# Rattus norvegicus Cyp2a3, Cytochrome P450 2A3

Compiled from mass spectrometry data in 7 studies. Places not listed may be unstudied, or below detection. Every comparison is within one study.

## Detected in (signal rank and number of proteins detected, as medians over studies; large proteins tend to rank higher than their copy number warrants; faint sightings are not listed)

• bronchoalveolar lavage fluid; no. 200 of 1100 (1 study)
• liver microtissues; no. 390 of 880 (1 study)
• liver; no. 1700 of 4600 (3 studies, 1200 to 2800)
• lung; no. 4300 of 7600 (2 studies, 3300 to 5300)